Title: Fecal metabolites of gnotobiotic Swiss Webster mice mono-colonized with Anaerostipes sp. (reversed-phase, negative ion mode)

Germ-free male Swiss Webster mice were colonized with a single human gut isolate of Anaerostipes, a butyrate-producing member of the Lachnospiraceae, and feces were collected nine days later. The mice ate standard chow. Metabolites were assigned by matching retention time and mass to a library of authentic standards.

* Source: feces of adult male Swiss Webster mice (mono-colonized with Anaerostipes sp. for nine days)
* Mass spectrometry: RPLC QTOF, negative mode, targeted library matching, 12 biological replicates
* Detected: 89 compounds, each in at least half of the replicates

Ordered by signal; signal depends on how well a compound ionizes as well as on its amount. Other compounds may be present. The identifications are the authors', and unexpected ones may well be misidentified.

1. Linoleic acid
2. Palmitic acid
3. Maltotriose or Raffinose
4. Stachyose
5. Gluconic acid
6. Taurocholic acid
7. Glutamic acid
8. Tryptophan
9. Phenylalanine
10. Retinoic acid
11. Citric acid or Isocitric acid
12. N-Acetylmethionine
13. Proline [seen in 7 of 12]
14. Arabinose [seen in 7 of 12]
15. Norvaline [seen in 7 of 12]
16. Aspartyl-phenylalanine [seen in 7 of 12]
17. Glucuronic acid
18. Tauroursodeoxycholic acid
19. Taurochenodeoxycholic acid
20. Guanosine
21. Aspartic acid
22. Tyrosine [seen in 7 of 12]
23. Pentadecanoic acid [seen in 7 of 12]
24. 3-Ureidopropionic acid or Asparagine or Glycyl-glycine
25. 4-Aminobutyric acid
26. Glutamine [seen in 7 of 12]
27. Inosine
28. Lactic acid [seen in 7 of 12]
29. Arginine
30. 4-Pyridoxic acid
31. Serine
32. Galactaric acid or Saccharic acid
33. Histidine
34. Lysine [seen in 7 of 12]
35. Methylmalonic acid or Succinic acid
36. Tricarballylic acid [seen in 7 of 12]
37. Aconitic acid [seen in 7 of 12]
38. Hydroxyglutaric acid or Citramalic acid
39. 2-Oxoglutaric acid
40. Methylmaleic acid or Itaconic acid
41. Malic acid
42. 1,6-Anhydroglucose
43. Allothreonine or Homoserine [seen in 7 of 12]
44. Maleamic acid
45. Diacetyl [seen in 7 of 12]
46. N-Acetylneuraminic acid
47. Malonic acid
48. Pyroglutamic acid
49. Isethionic acid
50. Ornithine
51. Fumaric acid or Maleic acid
52. Allantoin
53. Glyceric acid
54. Homovanillic acid sulfate
55. 6-Hydroxynicotinic acid [seen in 7 of 12]
56. N-Acetylglutamic acid
57. 4-Methylvaleric acid
58. Ophthalmic acid [seen in 7 of 12]
59. Androsterone [seen in 7 of 12]
60. Taurine [seen in 7 of 12]
61. Thymidine [seen in 7 of 12]
62. Xanthine [seen in 7 of 12]
63. Ferulic acid [seen in 7 of 12]
64. Phenylacetylglutamine [seen in 7 of 12]
65. Cystathionine [seen in 7 of 12]
66. 2-Oxoadipic acid
67. 4-Hydroxybenzaldehyde [seen in 7 of 12]
68. Quinic acid [seen in 7 of 12]
69. N-Acetyltryptophan [seen in 7 of 12]
70. Uridine [seen in 7 of 12]
71. N-Acetylaspartic acid [seen in 7 of 12]
72. Octanoic acid [seen in 7 of 12]
73. 8-Hydroxyquinoline or Indole-3-carboxaldehyde [seen in 7 of 12]
74. Uracil [seen in 7 of 12]
75. 3,4-Dihydroxymandelic acid [seen in 7 of 12]
76. 3-Sulfinoalanine [seen in 7 of 12]
77. Aminoadipic acid or N-Methylglutamic acid [seen in 7 of 12]
78. Arabitol or Xylitol
79. 3-Methylglutaconic acid [seen in 7 of 12]
80. Cysteine [seen in 7 of 12]
81. 2-Deoxyglucose [seen in 7 of 12]
82. 2-Isopropylmalic acid
83. 5-Hydroxymethyl-2-furancarboxylic acid
84. 3-Hydroxyanthranilic acid [seen in 7 of 12]
85. 2-Hydroxybutyric acid or 3-Hydroxybutyric acid or 3-Hydroxyisobutyric acid [seen in 7 of 12]
86. Erythritol or Threitol [seen in 7 of 12]
87. Phytic acid [seen in 7 of 12]
88. Thymine [seen in 7 of 12]
89. Uric acid [seen in 7 of 12]

Dietary fatty acids (linoleic and palmitic acid) and plant oligosaccharides such as stachyose and raffinose or maltotriose are prominent, reflecting the chow. Taurine-conjugated bile acids from the host are also among the stronger signals. The twelve replicates exceed the three to eight mice per group, so some are repeat samples from the same animals.